== Torin treatment of ER-phagy receptor quintuple knockout human induced neurons at day 12 ==

Human H9 embryonic stem cells lacking five ER-phagy receptors (FAM134A, FAM134B, FAM134C, TEX264 and CCPG1) were converted into induced neurons by doxycycline-driven neurogenin-2 expression and harvested on day 12, with or without Torin. Torin is an ATP-competitive mTOR inhibitor that switches off mTORC1 growth signalling and strongly induces autophagy. ER-phagy receptors anchor pieces of the endoplasmic reticulum to LC3/GABARAP on forming autophagosomes, so this line tests which Torin effects still occur without selective ER turnover.

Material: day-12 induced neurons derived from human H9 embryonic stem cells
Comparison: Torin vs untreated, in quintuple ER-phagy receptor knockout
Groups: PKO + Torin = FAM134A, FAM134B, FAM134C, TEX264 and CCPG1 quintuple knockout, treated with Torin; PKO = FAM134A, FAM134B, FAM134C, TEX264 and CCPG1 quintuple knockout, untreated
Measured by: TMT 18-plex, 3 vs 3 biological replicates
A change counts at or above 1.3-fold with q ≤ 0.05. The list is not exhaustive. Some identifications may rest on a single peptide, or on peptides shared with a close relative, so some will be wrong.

Of 5860 proteins compared, 140 were higher and 95 lower in “PKO + Torin” than in “PKO”.

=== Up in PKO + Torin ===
RPN2 [P04844]: 1.8x, 3/3 agree, q=0.003; TMEM97 [Q5BJF2]: 1.8x, 3/3 agree, q=0.004; TMED1 [Q13445]: 1.8x, 3/3 agree, q=0.003; DNAJC5 [Q9H3Z4]: 1.7x, 3/3 agree, q=0.006; IRS2 [Q9Y4H2]: 1.7x, 3/3 agree, q=0.003; FLNC [Q14315]: 1.7x, 3/3 agree, q=0.002; MT-CO2 [P00403]: 1.7x, 3/3 agree, q=0.004; RHBDL3 [P58872]: 1.6x, 3/3 agree, q=0.008; ALG11 [Q2TAA5]: 1.6x, 3/3 agree, q=0.006; TMEM167A [Q8TBQ9]: 1.6x, 3/3 agree, q=0.04; TMX4 [Q9H1E5]: 1.6x, 3/3 agree, q=0.003; LIN28A [Q9H9Z2]: 1.6x, 3/3 agree, q=0.003; MT-ND1 [P03886]: 1.5x, 3/3 agree, q=0.02; SEC61A1 [P61619]: 1.5x, 3/3 agree, q=0.008; MLEC [Q14165]: 1.5x, 3/3 agree, q=0.003; TLE5 [Q08117]: 1.5x, 3/3 agree, q=0.01.
SLC25A20 [O43772]: 1.5x, 3/3 agree, q=0.008; NUP210 [Q8TEM1]: 1.5x, 3/3 agree, q=0.003; PCYOX1 [Q9UHG3]: 1.5x, 3/3 agree, q=0.007; TTYH2 [Q9BSA4]: 1.5x, 3/3 agree, q=0.006; NDUFB3 [O43676]: 1.5x, 3/3 agree, q=0.01; ABCC1 [P33527]: 1.5x, 3/3 agree, q=0.008; AFG3L2 [Q9Y4W6]: 1.5x, 3/3 agree, q=0.002; TMEM201 [Q5SNT2]: 1.5x, 3/3 agree, q=0.003; SUN2 [Q9UH99]: 1.5x, 3/3 agree, q=0.002; UNC45B [Q8IWX7]: 1.5x, 3/3 agree, q=0.003; TMEM164 [Q5U3C3]: 1.5x, 3/3 agree, q=0.006; TMED2 [Q15363]: 1.5x, 3/3 agree, q=0.005; AGPAT5 [Q9NUQ2]: 1.5x, 3/3 agree, q=0.007; NOA1 [Q8NC60]: 1.4x, 3/3 agree, q=0.01; RBM28 [Q9NW13]: 1.4x, 3/3 agree, q=0.002; QSOX2 [Q6ZRP7]: 1.4x, 3/3 agree, q=0.01.
CHRNA3 [P32297]: 1.4x, 3/3 agree, q=0.003; ABCB6 [Q9NP58]: 1.4x, 3/3 agree, q=0.005; PTCD3 [Q96EY7]: 1.4x, 3/3 agree, q=0.003; SLC25A3 [Q00325]: 1.4x, 3/3 agree, q=0.003; LBR [Q14739]: 1.4x, 3/3 agree, q=0.002; AK4 [P27144]: 1.4x, 3/3 agree, q=0.007; AGK [Q53H12]: 1.4x, 3/3 agree, q=0.003; TMEM70 [Q9BUB7]: 1.4x, 3/3 agree, q=0.02; SLC25A13 [Q9UJS0]: 1.4x, 3/3 agree, q=0.003; ZNF646 [O15015]: 1.4x, 3/3 agree, q=0.003; ZNF292 [O60281]: 1.4x, 3/3 agree, q=0.003; UST [Q9Y2C2]: 1.4x, 3/3 agree, q=0.04; DPY19L1 [Q2PZI1]: 1.4x, 3/3 agree, q=0.007; TMEM209 [Q96SK2]: 1.4x, 3/3 agree, q=0.004; PLXNA2 [O75051]: 1.4x, 3/3 agree, q=0.01; MTCH2 [Q9Y6C9]: 1.4x, 3/3 agree, q=0.02.
SDC3 [O75056]: 1.4x, 3/3 agree, q=0.009; NCEH1 [Q6PIU2]: 1.4x, 3/3 agree, q=0.003; LEMD3 [Q9Y2U8]: 1.4x, 3/3 agree, q=0.003; STT3A [P46977]: 1.4x, 3/3 agree, q=0.006; SIGMAR1 [Q99720]: 1.4x, 3/3 agree, q=0.01; TIMM21 [Q9BVV7]: 1.4x, 3/3 agree, q=0.007; GDAP1 [Q8TB36]: 1.4x, 3/3 agree, q=0.007; PARL [Q9H300]: 1.4x, 3/3 agree, q=0.006; EPHX1 [P07099]: 1.4x, 3/3 agree, q=0.003; SLC41A3 [Q96GZ6]: 1.4x, 3/3 agree, q=0.02; PIGA [P37287]: 1.4x, 3/3 agree, q=0.01; GPC4 [O75487]: 1.4x, 3/3 agree, q=0.01; LAMP1 [P11279]: 1.4x, 3/3 agree, q=0.02; CCDC51 [Q96ER9]: 1.4x, 3/3 agree, q=0.007; CCDC170 [Q8IYT3]: 1.4x, 3/3 agree, q=0.005; ELMOD2 [Q8IZ81]: 1.4x, 3/3 agree, q=0.003.
MTCH1 [Q9NZJ7]: 1.4x, 3/3 agree, q=0.003; NDC1 [Q9BTX1]: 1.4x, 3/3 agree, q=0.003; ATP11A [P98196]: 1.4x, 3/3 agree, q=0.007; SCARB2 [Q14108]: 1.4x, 3/3 agree, q=0.005; DNAJC11 [Q9NVH1]: 1.4x, 3/3 agree, q=0.01; PPM1L [Q5SGD2]: 1.4x, 3/3 agree, q=0.04; HACD3 [Q9P035]: 1.4x, 3/3 agree, q=0.01; XPOT [O43592]: 1.4x, 3/3 agree, q=0.01; ARL6IP6 [Q8N6S5]: 1.4x, 3/3 agree, q=0.01; ABCB7 [O75027]: 1.4x, 3/3 agree, q=0.006; SAMM50 [Q9Y512]: 1.4x, 3/3 agree, q=0.003; TMTC3 [Q6ZXV5]: 1.4x, 3/3 agree, q=0.01; DDOST [P39656]: 1.4x, 3/3 agree, q=0.003; ATP5ME [P56385]: 1.4x, 3/3 agree, q=0.002; HSD17B12 [Q53GQ0]: 1.4x, 3/3 agree, q=0.02; SLC25A36 [Q96CQ1]: 1.4x, 3/3 agree, q=0.004.
HM13 [Q8TCT9]: 1.4x, 3/3 agree, q=0.003; KRTCAP2 [Q8N6L1]: 1.4x, 3/3 agree, q=0.01; NCAM2 [O15394]: 1.4x, 3/3 agree, q=0.008; TMEM192 [Q8IY95]: 1.4x, 3/3 agree, q=0.01; LETM1 [O95202]: 1.4x, 3/3 agree, q=0.01; TMEM65 [Q6PI78]: 1.4x, 3/3 agree, q=0.003; VAV3 [Q9UKW4]: 1.4x, 3/3 agree, q=0.02; PRCP [P42785]: 1.4x, 3/3 agree, q=0.02; APOO [Q9BUR5]: 1.4x, 3/3 agree, q=0.01; YIPF1 [Q9Y548]: 1.4x, 3/3 agree, q=0.01; MKI67 [P46013]: 1.4x, 3/3 agree, q=0.007; FOXP4 [Q8IVH2]: 1.4x, 3/3 agree, q=0.007; TOMM40 [O96008]: 1.4x, 3/3 agree, q=0.003; TMEM109 [Q9BVC6]: 1.4x, 3/3 agree, q=0.004; ATP5MG [O75964]: 1.4x, 3/3 agree, q=0.003; ATP2A2 [P16615]: 1.3x, 3/3 agree, q=0.003.
PABIR2 [Q7Z309]: 1.3x, 3/3 agree, q=0.05; PIP4P2 [Q8N4L2]: 1.3x, 3/3 agree, q=0.01; HSPA2 [P54652]: 1.3x, 3/3 agree, q=0.005; CDC16 [Q13042]: 1.3x, 3/3 agree, q=0.03; SLC44A3 [Q8N4M1]: 1.3x, 3/3 agree, q=0.03; PPM1D [O15297]: 1.3x, 3/3 agree, q=0.01; SULF2 [Q8IWU5]: 1.3x, 3/3 agree, q=0.004; RTN4IP1 [Q8WWV3]: 1.3x, 3/3 agree, q=0.009; HMGN1 [P05114]: 1.3x, 3/3 agree, q=0.04; SLC30A9 [Q6PML9]: 1.3x, 3/3 agree, q=0.01; ATP5PB [P24539]: 1.3x, 3/3 agree, q=0.004; PDCD4 [Q53EL6]: 1.3x, 3/3 agree, q=0.01; NRM [Q8IXM6]: 1.3x, 3/3 agree, q=0.02; VDAC1 [P21796]: 1.3x, 3/3 agree, q=0.003; HSDL1 [Q3SXM5]: 1.3x, 3/3 agree, q=0.02; BSCL2 [Q96G97]: 1.3x, 3/3 agree, q=0.03.
TOMM40L [Q969M1]: 1.3x, 3/3 agree, q=0.01; INPP5A [Q14642]: 1.3x, 3/3 agree, q=0.003; NPTN [Q9Y639]: 1.3x, 3/3 agree, q=0.01; FZD1 [Q9UP38]: 1.3x, 3/3 agree, q=0.007; TMEM214 [Q6NUQ4]: 1.3x, 3/3 agree, q=0.003; ATAD3A [Q9NVI7]: 1.3x, 3/3 agree, q=0.006; LRRC8B [Q6P9F7]: 1.3x, 3/3 agree, q=0.02; MRPL50 [Q8N5N7]: 1.3x, 3/3 agree, q=0.007; ERLIN1 [O75477]: 1.3x, 3/3 agree, q=0.003; XKR7 [Q5GH72]: 1.3x, 3/3 agree, q=0.03; DPY19L3 [Q6ZPD9]: 1.3x, 3/3 agree, q=0.006; ATP8A2 [Q9NTI2]: 1.3x, 3/3 agree, q=0.01; MOSPD2 [Q8NHP6]: 1.3x, 3/3 agree, q=0.02; TMX3 [Q96JJ7]: 1.3x, 3/3 agree, q=0.004; TMEM68 [Q96MH6]: 1.3x, 3/3 agree, q=0.007; SFXN2 [Q96NB2]: 1.3x, 3/3 agree, q=0.01.
CBX2 [Q14781]: 1.3x, 3/3 agree, q=0.009; SLC25A24 [Q6NUK1]: 1.3x, 3/3 agree, q=0.01; ATP11C [Q8NB49]: 1.3x, 3/3 agree, q=0.003; CLPTM1L [Q96KA5]: 1.3x, 3/3 agree, q=0.01; NUP133 [Q8WUM0]: 1.3x, 3/3 agree, q=0.009; UNC5C [O95185]: 1.3x, 3/3 agree, q=0.007; NOC3L [Q8WTT2]: 1.3x, 3/3 agree, q=0.02; ATRN [O75882]: 1.3x, 3/3 agree, q=0.02; MGST3 [O14880]: 1.3x, 3/3 agree, q=0.02; NNT [Q13423]: 1.3x, 3/3 agree, q=0.003; LACTB [P83111]: 1.3x, 3/3 agree, q=0.02; VANGL2 [Q9ULK5]: 1.3x, 3/3 agree, q=0.008.

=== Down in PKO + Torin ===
RNF2 [Q99496]: 2.1x, 3/3 agree, q=0.005; SCD [O00767]: 2x, 3/3 agree, q=0.002; HMGCS1 [Q01581]: 1.9x, 3/3 agree, q=0.002; HMGCR [P04035]: 1.8x, 3/3 agree, q=0.002; RHOC [P08134]: 1.8x, 3/3 agree, q=0.04; RHOA [P61586]: 1.7x, 3/3 agree, q=0.02; PIN1 [Q13526]: 1.7x, 3/3 agree, q=0.007; RALA [P11233]: 1.7x, 3/3 agree, q=0.007; GNG2 [P59768]: 1.6x, 3/3 agree, q=0.04.
GABARAPL2 [P60520]: 1.6x, 3/3 agree, q=0.002; YWHAQ [P27348]: 1.6x, 3/3 agree, q=0.008; ODC1 [P11926]: 1.6x, 3/3 agree, q=0.002; TMEM165 [Q9HC07]: 1.6x, 3/3 agree, q=0.009; ZFHX3 [Q15911]: 1.6x, 3/3 agree, q=0.003; RPS19 [P39019]: 1.6x, 3/3 agree, q=0.006; UBL5 [Q9BZL1]: 1.6x, 3/3 agree, q=0.01; SNX6 [Q9UNH7]: 1.6x, 3/3 agree, q=0.003; ELOB [Q15370]: 1.5x, 3/3 agree, q=0.01.
UFD1 [Q92890]: 1.5x, 3/3 agree, q=0.004; MCRIP1 [C9JLW8]: 1.5x, 3/3 agree, q=0.01; SFRP1 [Q8N474]: 1.5x, 3/3 agree, q=0.01; TXLNA [P40222]: 1.5x, 3/3 agree, q=0.006; PCLAF [Q15004]: 1.5x, 3/3 agree, q=0.003; TMBIM6 [P55061]: 1.5x, 3/3 agree, q=0.009; BSDC1 [Q9NW68]: 1.5x, 3/3 agree, q=0.005; MAGED2 [Q9UNF1]: 1.5x, 3/3 agree, q=0.002; GLUL [P15104]: 1.5x, 3/3 agree, q=0.007.
CHN2 [P52757]: 1.5x, 3/3 agree, q=0.02; NDRG1 [Q92597]: 1.5x, 3/3 agree, q=0.01; CMSS1 [Q9BQ75]: 1.4x, 3/3 agree, q=0.007; SCG2 [P13521]: 1.4x, 3/3 agree, q=0.003; SMARCB1 [Q12824]: 1.4x, 3/3 agree, q=0.03; DBI [P07108]: 1.4x, 3/3 agree, q=0.05; S100A10 [P60903]: 1.4x, 3/3 agree, q=0.003; PNKP [Q96T60]: 1.4x, 3/3 agree, q=0.01; WBP2 [Q969T9]: 1.4x, 3/3 agree, q=0.008.
FBLN1 [P23142]: 1.4x, 3/3 agree, q=0.03; ENSA [O43768]: 1.4x, 3/3 agree, q=0.009; SCG3 [Q8WXD2]: 1.4x, 3/3 agree, q=0.003; UBE2H [P62256]: 1.4x, 3/3 agree, q=0.003; SOD1 [P00441]: 1.4x, 3/3 agree, q=0.003; HEBP2 [Q9Y5Z4]: 1.4x, 3/3 agree, q=0.03; CDK4 [P11802]: 1.4x, 3/3 agree, q=0.007; SMN1 [Q16637]: 1.4x, 3/3 agree, q=0.006; RBIS [Q8N0T1]: 1.4x, 3/3 agree, q=0.01.
NDN [Q99608]: 1.4x, 3/3 agree, q=0.009; GID4 [Q8IVV7]: 1.4x, 3/3 agree, q=0.008; RPL35 [P42766]: 1.4x, 3/3 agree, q=0.01; SUMO3 [P55854]: 1.4x, 3/3 agree, q=0.007; STMN3 [Q9NZ72]: 1.4x, 3/3 agree, q=0.003; PRMT1 [Q99873]: 1.4x, 3/3 agree, q=0.02; MAPRE3 [Q9UPY8]: 1.4x, 3/3 agree, q=0.007; MIF [P14174]: 1.4x, 3/3 agree, q=0.02; GPKOW [Q92917]: 1.4x, 3/3 agree, q=0.02.
RPL27 [P61353]: 1.4x, 3/3 agree, q=0.003; ASNS [P08243]: 1.4x, 3/3 agree, q=0.003; BTF3 [P20290]: 1.4x, 3/3 agree, q=0.005; HID1 [Q8IV36]: 1.4x, 3/3 agree, q=0.003; CCNA2 [P20248]: 1.4x, 3/3 agree, q=0.02; MAPK8IP2 [Q13387]: 1.4x, 3/3 agree, q=0.04; SAR1B [Q9Y6B6]: 1.3x, 3/3 agree, q=0.007; EIF3E [P60228]: 1.3x, 3/3 agree, q=0.02; FMR1 [Q06787]: 1.3x, 3/3 agree, q=0.005.
GAP43 [P17677]: 1.3x, 3/3 agree, q=0.02; ACBD3 [Q9H3P7]: 1.3x, 3/3 agree, q=0.007; EEF1A1 [P68104]: 1.3x, 3/3 agree, q=0.006; NLRP2 [Q9NX02]: 1.3x, 3/3 agree, q=0.007; RPL29 [P47914]: 1.3x, 3/3 agree, q=0.02; ZC3H4 [Q9UPT8]: 1.3x, 3/3 agree, q=0.04; RPL7A [P62424]: 1.3x, 3/3 agree, q=0.04; RPL30 [P62888]: 1.3x, 3/3 agree, q=0.005; TCF25 [Q9BQ70]: 1.3x, 3/3 agree, q=0.006.
NGLY1 [Q96IV0]: 1.3x, 3/3 agree, q=0.02; PPIP5K1 [Q6PFW1]: 1.3x, 3/3 agree, q=0.04; TRIM36 [Q9NQ86]: 1.3x, 3/3 agree, q=0.008; RANBP9 [Q96S59]: 1.3x, 3/3 agree, q=0.007; CLTB [P09497]: 1.3x, 3/3 agree, q=0.03; DCHS1 [Q96JQ0]: 1.3x, 3/3 agree, q=0.008; EIF1 [P41567]: 1.3x, 3/3 agree, q=0.004; HYPK [Q9NX55]: 1.3x, 3/3 agree, q=0.009; DNAJB5 [O75953]: 1.3x, 3/3 agree, q=0.006.
IRGQ [Q8WZA9]: 1.3x, 3/3 agree, q=0.003; RPS4X [P62701]: 1.3x, 3/3 agree, q=0.003; CADM3 [Q8N126]: 1.3x, 3/3 agree, q=0.007; RPS5 [P46782]: 1.3x, 3/3 agree, q=0.005; XRN2 [Q9H0D6]: 1.3x, 3/3 agree, q=0.007; MRTFA [Q969V6]: 1.3x, 3/3 agree, q=0.005; RFX7 [Q2KHR2]: 1.3x, 3/3 agree, q=0.008; SQLE [Q14534]: 1.3x, 3/3 agree, q=0.01; DDX4 [Q9NQI0]: 1.3x, 3/3 agree, q=0.02.
STMN4 [Q9H169]: 1.3x, 3/3 agree, q=0.02; RAB3A [P20336]: 1.3x, 3/3 agree, q=0.04; RNF25 [Q96BH1]: 1.3x, 3/3 agree, q=0.02; RPS28 [P62857]: 1.3x, 3/3 agree, q=0.01; FADS2 [O95864]: 1.3x, 3/3 agree, q=0.02.

Enzymes of sterol and fatty-acid synthesis (HMGCS1, HMGCR, SCD) fall with Torin, as expected when mTORC1 no longer drives SREBP-dependent lipogenesis. Several ER membrane proteins rise modestly with Torin, including the oligosaccharyltransferase subunits RPN2 and DDOST, SEC61A1 and the cargo receptors TMED1 and TMED2. A similar shift is seen in wild-type cells given Torin, so it is not specific to the loss of these receptors.